# Phosphate acyltransferase (plsX), Staphylococcus aureus [Q2FZ55]

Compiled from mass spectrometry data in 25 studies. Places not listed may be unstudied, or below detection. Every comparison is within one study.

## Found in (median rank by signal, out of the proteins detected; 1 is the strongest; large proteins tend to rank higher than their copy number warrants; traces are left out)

• cultured cells: no. 390 of 1300 (22 studies, middle half 280 to 440)

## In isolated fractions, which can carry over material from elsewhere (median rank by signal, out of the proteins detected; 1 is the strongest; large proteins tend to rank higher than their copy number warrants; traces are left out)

• cultured cells, cell surface: no. 160 of 750 (1 study)

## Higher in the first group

• crizotinib (0.5x MIC, 2 h) vs untreated [S. aureus Newman cultured in TSB]: 2.1x (n=3)
• monensin-resistant mutant 2 vs susceptible parent strain [Staphylococcus aureus USA300 JE2 strains grown in Mueller-Hinton broth]: 1.4x (n=2)
• monensin-resistant mutant 4 vs susceptible parent strain [Staphylococcus aureus USA300 JE2 strains grown in Mueller-Hinton broth]: 1.4x (n=2)
• SS1045B (0.5 uM, 18 h) vs DMSO vehicle [culture supernatant (secretome) of methicillin-resistant Staphylococcus aureus MRSA-1369 grown in chemically defined medium]: 1.4x (n=3)
• growth in milk vs growth on bovine serum [Staphylococcus aureus JE2 (MRSA) cultures grown on agar]: 1.5x (n=5)

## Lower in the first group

• 6 h vs 3 h of growth [secreted proteins from Staphylococcus aureus USA300 LAC cultures grown in TSB]: 1.5x (n=4)
• cefazolin (16 µg/mL) vs untreated [Staphylococcus aureus USA300 JE2 cultures in BHI broth]: 1.7x (n=3)
• growth on bovine serum vs growth on BHI [Staphylococcus aureus JE2 (MRSA) cultures grown on agar]: 1.8x (n=5)

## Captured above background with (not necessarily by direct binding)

• ABP2 probe (5 uM) vs DMSO [activity-based probe pull-downs from Staphylococcus aureus cells]: 2.4x (n=3)
• ABP4 probe (5 uM) vs DMSO [activity-based probe pull-downs from Staphylococcus aureus cells]: 2.2x (n=3)